At4g01130 – GDSL esterase/lipase At4g01130 in Arabidopsis thaliana

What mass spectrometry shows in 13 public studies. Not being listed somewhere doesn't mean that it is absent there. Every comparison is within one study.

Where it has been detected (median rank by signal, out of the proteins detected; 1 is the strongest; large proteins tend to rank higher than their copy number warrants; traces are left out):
- leaf [rank 1700 of 4300 (1 study)]
- shoot [rank 2100 of 6100 (2 studies, 1900 to 2400)]
- seed [rank 2500 of 7800 (1 study)]
- rosette [rank 2900 of 4600 (2 studies, 2500 to 3300)]
- whole plant [rank 2900 of 4600 (3 studies, 2600 to 3500)]

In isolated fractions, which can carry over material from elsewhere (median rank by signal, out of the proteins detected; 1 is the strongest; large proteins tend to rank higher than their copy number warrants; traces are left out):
- rosette, apoplast [rank 190 of 820 (1 study)]

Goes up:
- pNHP1 line vs wild type — leaves of 28-day-old Arabidopsis thaliana plants — quantified only in pNHP1 (n=3)
- pNHP2 line vs wild type — leaves of 28-day-old Arabidopsis thaliana plants — quantified only in pNHP2 (n=3)
- Cvi-0 vs Col-0, imbibed seeds, monosomal fraction — seeds of Arabidopsis thaliana accession Cvi-0 vs seeds of Arabidopsis thaliana accession Col-0 — 2.4× (n=3)
- Cvi-0 vs Col-0, imbibed seeds, polysomal fraction — seeds of Arabidopsis thaliana accession Cvi-0 vs seeds of Arabidopsis thaliana accession Col-0 — 2× (n=3)

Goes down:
- gnat7 knockout vs wild type — rosette leaves of 7-week-old Arabidopsis thaliana Col-0 plants grown in short days — 1.7× (n=4)
- cold acclimation vs non-acclimated — apoplastic cell wall-associated proteins extracted with CaCl2 from rosettes of Arabidopsis thaliana accession Col-0 — 1.6× (n=4)